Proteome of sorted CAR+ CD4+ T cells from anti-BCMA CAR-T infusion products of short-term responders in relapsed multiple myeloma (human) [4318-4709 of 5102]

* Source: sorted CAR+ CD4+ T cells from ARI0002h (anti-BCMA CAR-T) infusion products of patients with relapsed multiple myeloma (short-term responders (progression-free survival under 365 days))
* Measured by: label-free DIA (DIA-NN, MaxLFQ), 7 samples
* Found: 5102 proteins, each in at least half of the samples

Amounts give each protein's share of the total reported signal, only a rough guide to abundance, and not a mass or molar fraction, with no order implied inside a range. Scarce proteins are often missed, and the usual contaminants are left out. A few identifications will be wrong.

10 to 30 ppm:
gene	name
ANKH	Mineralization regulator ANKH
AP3D1	AP-3 complex subunit delta-1
ARHGEF7	Rho guanine nucleotide exchange factor 7
ATG9A	Autophagy-related protein 9A
BAD	Bcl2-associated agonist of cell death
BLOC1S1	Biogenesis of lysosome-related organelles complex 1 subunit 1
CBR4	3-oxoacyl-[acyl-carrier-protein] reductase
CCDC137	Coiled-coil domain-containing protein 137
CDCA5	Sororin
CENPS	Centromere protein S
CEP250	Centrosome-associated protein CEP250
CLEC16A	Protein CLEC16A
COQ7	NADPH-dependent 3-demethoxyubiquinone 3-hydroxylase, mitochondrial
CWF19L1	CWF19-like protein 1
DDX49	Probable ATP-dependent RNA helicase DDX49
DFFA	DNA fragmentation factor subunit alpha
DIPK2A	Divergent protein kinase domain 2A
DPY19L1	Protein C-mannosyl-transferase DPY19L1
DUS3L	tRNA-dihydrouridine(47) synthase [NAD(P)(+)]-like
ECE1	Endothelin-converting enzyme 1
ERCC3	General transcription and DNA repair factor IIH helicase/translocase subunit XPB
EXD2	Exonuclease 3'-5' domain-containing protein 2
FAM111A	Serine protease FAM111A
FAM111B	Serine protease FAM111B
FNBP4	Formin-binding protein 4
FUCA1	Tissue alpha-L-fucosidase
GCAT	2-amino-3-ketobutyrate coenzyme A ligase, mitochondrial
GIMAP8	GTPase IMAP family member 8
GLT8D1	Glycosyltransferase 8 domain-containing protein 1
HECTD1	E3 ubiquitin-protein ligase HECTD1
IFIT5	Interferon-induced protein with tetratricopeptide repeats 5
ITPK1	Inositol-tetrakisphosphate 1-kinase
KANSL2	KAT8 regulatory NSL complex subunit 2
KAT5	Histone acetyltransferase KAT5
KIF20A	Kinesin-like protein KIF20A
KLHDC4	Kelch domain-containing protein 4
LIMK2	LIM domain kinase 2
MAFF	Transcription factor MafF
MASTL	Serine/threonine-protein kinase greatwall
METTL17	Ribosome assembly protein METTL17, mitochondrial
MIOS	GATOR2 complex protein MIOS
MON2	Protein MON2 homolog
MXRA7	Matrix-remodeling-associated protein 7
MYD88	Myeloid differentiation primary response protein MyD88
MYH10	Myosin-10
NCK2	Cytoplasmic protein NCK2
NDUFA11	NADH dehydrogenase [ubiquinone] 1 alpha subcomplex subunit 11
ODR4	Protein odr-4 homolog
PAAF1	Proteasomal ATPase-associated factor 1
PHF19	PHD finger protein 19
PHPT1	14 kDa phosphohistidine phosphatase
PIK3CG	Phosphatidylinositol 4,5-bisphosphate 3-kinase catalytic subunit gamma isoform
POLG2	DNA polymerase subunit gamma-2
PPIL4	Peptidyl-prolyl cis-trans isomerase-like 4
PPP2R5A	Serine/threonine-protein phosphatase 2A 56 kDa regulatory subunit alpha isoform
QSOX2	Sulfhydryl oxidase 2
RAF1	RAF proto-oncogene serine/threonine-protein kinase
RAPGEF1	Rap guanine nucleotide exchange factor 1
SCAF4	SR-related and CTD-associated factor 4
SLAIN2	SLAIN motif-containing protein 2
SLC25A16	Solute carrier family 25 member 16
SMG8	Nonsense-mediated mRNA decay factor SMG8
SRBD1	S1 RNA-binding domain-containing protein 1
STAT6	Signal transducer and activator of transcription 6
TACC3	Transforming acidic coiled-coil-containing protein 3
TAFAZZIN	Tafazzin
UBE2S	Ubiquitin-conjugating enzyme E2 S
ZDHHC5	Palmitoyltransferase ZDHHC5
ZNF592	Zinc finger protein 592
ZNF598	E3 ubiquitin-protein ligase ZNF598

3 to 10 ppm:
gene	protein
ACAD10	Acyl-CoA dehydrogenase family member 10
ACE	Angiotensin-converting enzyme
ACVR1	Activin receptor type-1
ADAM19	Disintegrin and metalloproteinase domain-containing protein 19
AFDN	Afadin
AGFG2	Arf-GAP domain and FG repeat-containing protein 2
AGO1	Protein argonaute-1
AGPAT1	1-acyl-sn-glycerol-3-phosphate acyltransferase alpha
ALG10/ALG10B	Dol-P-Glc:Glc(2)Man(9)GlcNAc(2)-PP-Dol alpha-1,2-glucosyltransferase
ANAPC4	Anaphase-promoting complex subunit 4
ANK3	Ankyrin-3
ANKHD1	Ankyrin repeat and KH domain-containing protein 1
ANKRD54	Ankyrin repeat domain-containing protein 54
ANO10	Anoctamin-10
APH1A	Gamma-secretase subunit APH-1A
ARB2A	Cotranscriptional regulator ARB2A
ARFGEF2	Brefeldin A-inhibited guanine nucleotide-exchange protein 2
ARHGAP10	Rho GTPase-activating protein 10
ARHGAP17	Rho GTPase-activating protein 17
ARID1B	AT-rich interactive domain-containing protein 1B
ARL5B/ARL5A	ADP-ribosylation factor-like protein 5B
ARL6IP4	ADP-ribosylation factor-like protein 6-interacting protein 4
ARNT	Aryl hydrocarbon receptor nuclear translocator
ASPSCR1	Tether containing UBX domain for GLUT4
ATG16L1	Autophagy-related protein 16-1
ATP8A1	Phospholipid-transporting ATPase IA
B3GALT6	Beta-1,3-galactosyltransferase 6
BLOC1S4	Biogenesis of lysosome-related organelles complex 1 subunit 4
BORCS6	BLOC-1-related complex subunit 6
BPTF	Nucleosome-remodeling factor subunit BPTF
BRAT1	Integrator complex assembly factor BRAT1
BTN3A3	Butyrophilin subfamily 3 member A3
C16orf54	Transmembrane protein C16orf54
C1GALT1C1	C1GALT1-specific chaperone 1
C9orf78	Splicing factor C9orf78
CALHM2	Calcium homeostasis modulator protein 2
CARNMT1	Carnosine N-methyltransferase
CBLL1	E3 ubiquitin-protein ligase Hakai
CCDC59	Thyroid transcription factor 1-associated protein 26
CCDC61	Centrosomal protein CCDC61
CCDC71L	Coiled-coil domain-containing protein 71L
CCDC97	Coiled-coil domain-containing protein 97
CENPF	Centromere protein F
CENPN	Centromere protein N
CENPU	Centromere protein U
CEP131	Centrosomal protein of 131 kDa
CEP135	Centrosomal protein of 135 kDa
CEP152	Centrosomal protein of 152 kDa
CEP43	Centrosomal protein 43
CFDP1	Craniofacial development protein 1
CHST11	Carbohydrate sulfotransferase 11
CHST14	Carbohydrate sulfotransferase 14
CHUK	Inhibitor of nuclear factor kappa-B kinase subunit alpha
CIT	Citron Rho-interacting kinase
CIZ1	Cip1-interacting zinc finger protein
CLN5	Bis(monoacylglycero)phosphate synthase CLN5
CMPK2	UMP-CMP kinase 2, mitochondrial
CNEP1R1	Nuclear envelope phosphatase-regulatory subunit 1
COG3	Conserved oligomeric Golgi complex subunit 3
CRTC3	CREB-regulated transcription coactivator 3
CTNNA1	Catenin alpha-1
CTPS2	CTP synthase 2
CTU2	Cytoplasmic tRNA 2-thiolation protein 2
CUX1	Protein CASP
CYP1B1	Cytochrome P450 1B1
DAPK3	Death-associated protein kinase 3
DCUN1D3	DCN1-like protein 3
DGCR8	Microprocessor complex subunit DGCR8
DHRS13	Dehydrogenase/reductase SDR family member 13
DHX34	Probable ATP-dependent RNA helicase DHX34
DHX37	Probable ATP-dependent RNA helicase DHX37
DICER1	Endoribonuclease Dicer
DIS3L2	DIS3-like exonuclease 2
DLG1	Disks large homolog 1
DNAJA4	DnaJ homolog subfamily A member 4
DNAJB2	DnaJ homolog subfamily B member 2
DSCC1	Sister chromatid cohesion protein DCC1
DYM	Dymeclin
ECD	Protein ecdysoneless homolog
EDEM3	ER degradation-enhancing alpha-mannosidase-like protein 3
EEF1AKMT2	EEF1A lysine methyltransferase 2
EGLN1	Egl nine homolog 1
EHBP1L1	EH domain-binding protein 1-like protein 1
EHHADH	Peroxisomal bifunctional enzyme
EIF2AK3	Eukaryotic translation initiation factor 2-alpha kinase 3
EIPR1	EARP and GARP complex-interacting protein 1
ELP3	Elongator complex protein 3
EP300	Histone acetyltransferase p300
EPHX1	Epoxide hydrolase 1
ERCC1	DNA excision repair protein ERCC-1
ERCC5	DNA excision repair protein ERCC-5
ERCC6L	DNA excision repair protein ERCC-6-like
ESCO2	N-acetyltransferase ESCO2
ESF1	ESF1 homolog
EXOC6	Exocyst complex component 6
EXOG	Nuclease EXOG, mitochondrial
FAM32A	Protein FAM32A
FASTKD1	FAST kinase domain-containing protein 1, mitochondrial
FBXL8	F-box/LRR-repeat protein 8
FBXO28	F-box only protein 28
FHOD1	FH1/FH2 domain-containing protein 1
FKRP	Ribitol 5-phosphate transferase FKRP
FOCAD	Focadhesin
GEMIN2	Gem-associated protein 2
GET1	Guided entry of tail-anchored proteins factor 1
GFM2	Ribosome-releasing factor 2, mitochondrial
GGA1	ADP-ribosylation factor-binding protein GGA1
GPRIN3	G protein-regulated inducer of neurite outgrowth 3
GRAMD1A	Protein Aster-A
GRAMD1B	Protein Aster-B
GRAMD4	GRAM domain-containing protein 4
GTPBP8	GTP-binding protein 8
HCFC2	Host cell factor 2
HEBP1	Heme-binding protein 1
HELB	DNA helicase B
HEXIM1	Protein HEXIM1
HLTF	Helicase-like transcription factor
HYCC1	Hyccin
IDUA	Alpha-L-iduronidase
IL27RA	Interleukin-27 receptor subunit alpha
IL2RB	Interleukin-2 receptor subunit beta
IMPA2	Inositol monophosphatase 2
INTS9	Integrator complex subunit 9
IQSEC1	IQ motif and SEC7 domain-containing protein 1
IRF2	Interferon regulatory factor 2
ITPRIPL1	Inositol 1,4,5-trisphosphate receptor-interacting protein-like 1
KANSL3	KAT8 regulatory NSL complex subunit 3
KDM2B	Lysine-specific demethylase 2B
KDM6A	Lysine-specific demethylase 6A
KIAA0319L	Dyslexia-associated protein KIAA0319-like protein
KIF13B	Kinesin-like protein KIF13B
KIF1B	Kinesin-like protein KIF1B
KIF23	Kinesin-like protein KIF23
KIF3A	Kinesin-like protein KIF3A
KLF16	Krueppel-like factor 16
L3MBTL3	Lethal(3)malignant brain tumor-like protein 3
LENG1	Leukocyte receptor cluster member 1
LENG8	Leukocyte receptor cluster member 8
LHPP	Phospholysine phosphohistidine inorganic pyrophosphate phosphatase
LLGL1	Lethal(2) giant larvae protein homolog 1
LRRFIP2	Leucine-rich repeat flightless-interacting protein 2
LTN1	E3 ubiquitin-protein ligase listerin
MAN1B1	Endoplasmic reticulum mannosyl-oligosaccharide 1,2-alpha-mannosidase
MAN2B2	Epididymis-specific alpha-mannosidase
MAP3K2	Mitogen-activated protein kinase kinase kinase 2
MARCHF6	E3 ubiquitin-protein ligase MARCHF6
MBLAC2	Acyl-coenzyme A thioesterase MBLAC2
MCAM	Cell surface glycoprotein MUC18
MDC1	Mediator of DNA damage checkpoint protein 1
METTL1	tRNA (guanine-N(7)-)-methyltransferase
METTL16	RNA N(6)-adenosine-methyltransferase METTL16
MKLN1	Muskelin
MNAT1	CDK-activating kinase assembly factor MAT1
MPHOSPH10	U3 small nucleolar ribonucleoprotein protein MPP10
MRPL35	Large ribosomal subunit protein bL35m
MRRF	Ribosome-recycling factor, mitochondrial
MSL3	MSL complex subunit 3
MTERF3	Transcription termination factor 3, mitochondrial
MTHFSD	Methenyltetrahydrofolate synthase domain-containing protein
MTIF2	Translation initiation factor IF-2, mitochondrial
MTM1	Myotubularin
MTO1	5-taurinomethyluridine-[tRNA] synthase subunit MTO1, mitochondrial
NAA16	N-alpha-acetyltransferase 16, NatA auxiliary subunit
NENF	Neudesin
NFKBIB	NF-kappa-B inhibitor beta
NGLY1	Peptide-N(4)-(N-acetyl-beta-glucosaminyl)asparagine amidase
NKAP	NF-kappa-B-activating protein
NSRP1	Nuclear speckle splicing regulatory protein 1
NT5DC3	5'-nucleotidase domain-containing protein 3
NUDT3	Diphosphoinositol polyphosphate phosphohydrolase 1
NUFIP2	FMR1-interacting protein NUFIP2
NUP62	Nuclear pore glycoprotein p62
OGFOD1	Prolyl 3-hydroxylase OGFOD1
OSBPL9	Oxysterol-binding protein-related protein 9
PACC1	Proton-activated chloride channel
PARS2	Probable proline--tRNA ligase, mitochondrial
PAXIP1	PAX-interacting protein 1
PBDC1	Protein PBDC1
PCF11	Pre-mRNA cleavage complex 2 protein Pcf11
PCNT	Pericentrin
PDCD2	Programmed cell death protein 2
PDE3B	cGMP-inhibited 3',5'-cyclic phosphodiesterase 3B
PDLIM7	PDZ and LIM domain protein 7
PEX6	Peroxisomal ATPase PEX6
PHF2	Lysine-specific demethylase PHF2
PHF23	PHD finger protein 23
PIEZO1	Piezo-type mechanosensitive ion channel component 1
PIGX	GPI alpha-1,4-mannosyltransferase I, stabilizing subunit
PLCB2	1-phosphatidylinositol 4,5-bisphosphate phosphodiesterase beta-2
PLEKHF2	Pleckstrin homology domain-containing family F member 2
PLEKHO1	Pleckstrin homology domain-containing family O member 1
PLXNB2	Plexin-B2
PMS1	PMS1 protein homolog 1
PNPLA8	Calcium-independent phospholipase A2-gamma
POC1B	POC1 centriolar protein homolog B
POLR1D	Protein POLR1D, isoform 2
POLR1F	DNA-directed RNA polymerase I subunit RPA43
POLR3A	DNA-directed RNA polymerase III subunit RPC1
POLR3C	DNA-directed RNA polymerase III subunit RPC3
POLRMT	DNA-directed RNA polymerase, mitochondrial
POM121C	Nuclear envelope pore membrane protein POM 121C
PPP1R10	Serine/threonine-protein phosphatase 1 regulatory subunit 10
PPP2CB	Serine/threonine-protein phosphatase 2A catalytic subunit beta isoform
PPP2R2D	Serine/threonine-protein phosphatase 2A 55 kDa regulatory subunit B delta isoform
PPP4R3B	Serine/threonine-protein phosphatase 4 regulatory subunit 3B
PTEN	Phosphatidylinositol 3,4,5-trisphosphate 3-phosphatase and dual-specificity protein phosphatase PTEN
PXK	PX domain-containing protein kinase-like protein
PXMP4	Peroxisomal membrane protein 4
Q6ZSR9	Uncharacterized protein FLJ45252
RAMAC	RNA guanine-N7 methyltransferase activating subunit
RBMX2	RNA-binding motif protein, X-linked 2
RCOR1	REST corepressor 1
RECQL5	ATP-dependent DNA helicase Q5
REL	Proto-oncogene c-Rel
ROCK2	Rho-associated protein kinase 2
RPF1	Ribosome production factor 1
RPS6KA4	Ribosomal protein S6 kinase alpha-4
RPS6KB1	Ribosomal protein S6 kinase beta-1
RRP36	Ribosomal RNA processing protein 36 homolog
RWDD4	RWD domain-containing protein 4
RXRB	Retinoic acid receptor RXR-beta
S100A9	Protein S100-A9
SAP130	Histone deacetylase complex subunit SAP130
SCRIB	Protein scribble homolog
SDF4	45 kDa calcium-binding protein
SETDB1	Histone-lysine N-methyltransferase SETDB1
SH2D3C	SH2 domain-containing protein 3C
SIL1	Nucleotide exchange factor SIL1
SIPA1L1	Signal-induced proliferation-associated 1-like protein 1
SIRPG	Signal-regulatory protein gamma
SLC16A7	Monocarboxylate transporter 2
SLC25A44	Solute carrier family 25 member 44
SLC30A5	Proton-coupled zinc antiporter SLC30A5
SLC30A6	Zinc transporter 6
SLC41A3	Solute carrier family 41 member 3
SLC4A7	Sodium bicarbonate cotransporter 3
SLC9A6	Sodium/hydrogen exchanger 6
SLU7	Pre-mRNA-splicing factor SLU7
SMIM12	Small integral membrane protein 12
SMYD3	Histone-lysine N-methyltransferase SMYD3
SNX9	Sorting nexin-9
SPART	Spartin
SPATA13	Spermatogenesis-associated protein 13
SPATS2L	SPATS2-like protein
SPG21	Maspardin
SPTY2D1	Protein SPT2 homolog
SRCAP	Helicase SRCAP
SRP19	Signal recognition particle 19 kDa protein
SSBP4	Single-stranded DNA-binding protein 4
STAU2	Double-stranded RNA-binding protein Staufen homolog 2
STK38L	Serine/threonine-protein kinase 38-like
STX6	Syntaxin-6
SUV39H1	Histone-lysine N-methyltransferase SUV39H1
SYTL2	Synaptotagmin-like protein 2
TADA2B	Transcriptional adapter 2-beta
TAF10	Transcription initiation factor TFIID subunit 10
TAF2	Transcription initiation factor TFIID subunit 2
TAF6	Transcription initiation factor TFIID subunit 6
TAF9B	Transcription initiation factor TFIID subunit 9B
TARBP1	tRNA (guanosine(18)-2'-O)-methyltransferase TARBP1
TBC1D10B	TBC1 domain family member 10B
TBC1D17	TBC1 domain family member 17
TBC1D5	TBC1 domain family member 5
TBPL1	TATA box-binding protein-like 1
TCF25	Ribosome quality control complex subunit TCF25
TFPT	TCF3 fusion partner
TGFBR1	TGF-beta receptor type-1
THEM4	Acyl-coenzyme A thioesterase THEM4
THG1L	Probable tRNA(His) guanylyltransferase
TIMELESS	Protein timeless homolog
TIPIN	TIMELESS-interacting protein
TJAP1	Tight junction-associated protein 1
TMEM128	Transmembrane protein 128
TMEM223	Transmembrane protein 223
TNFRSF8	Tumor necrosis factor receptor superfamily member 8
TOR2A	Torsin-2A
TOR4A	Torsin-4A
TOX4	TOX high mobility group box family member 4
TRAF3	TNF receptor-associated factor 3
TRAPPC10	Trafficking protein particle complex subunit 10
TRBV20-1	T cell receptor beta variable 20-1
TRBV6-5	T cell receptor beta variable 6-5
TRERF1	Transcriptional-regulating factor 1
TRIM24	Transcription intermediary factor 1-alpha
TRIM33	E3 ubiquitin-protein ligase TRIM33
TRMT11	tRNA (guanine(10)-N(2))-methyltransferase TRMT11
TRMT5	tRNA (guanine(37)-N(1))-methyltransferase
TRMT61B	tRNA (adenine(58)-N(1))-methyltransferase, mitochondrial
TSPYL1	Testis-specific Y-encoded-like protein 1
TTC38	Tetratricopeptide repeat protein 38
TTF2	Transcription termination factor 2
TTI1	TELO2-interacting protein 1 homolog
TTI2	TELO2-interacting protein 2
TXNDC9	Thioredoxin domain-containing protein 9
TYK2	Non-receptor tyrosine-protein kinase TYK2
UAP1L1	UDP-N-acetylhexosamine pyrophosphorylase-like protein 1
UBR2	E3 ubiquitin-protein ligase UBR2
ULK3	Serine/threonine-protein kinase ULK3
UPF3B	Regulator of nonsense transcripts 3B
UPRT	Uracil phosphoribosyltransferase homolog
UTRN	Utrophin
VAMP3	Vesicle-associated membrane protein 3
VEZF1	Vascular endothelial zinc finger 1
VPS28	Vacuolar protein sorting-associated protein 28 homolog
VPS50	Syndetin
WASH6P	WAS protein family homolog 6
WASHC2A	WASH complex subunit 2A
WDR89	WD repeat-containing protein 89
WDTC1	WD and tetratricopeptide repeats protein 1
WIPI1	WD repeat domain phosphoinositide-interacting protein 1
WWOX	WW domain-containing oxidoreductase
YJU2	Splicing factor YJU2
YLPM1	YLP motif-containing protein 1
ZBTB1	Zinc finger and BTB domain-containing protein 1
ZBTB11	Zinc finger and BTB domain-containing protein 11
ZBTB14	Zinc finger and BTB domain-containing protein 14
ZC3HAV1L	Zinc finger CCCH-type antiviral protein 1-like
ZMYM3	Zinc finger MYM-type protein 3
ZMYM4	Zinc finger MYM-type protein 4
ZNF143	Zinc finger protein 143
ZNF22	Zinc finger protein 22
ZWILCH	Protein zwilch homolog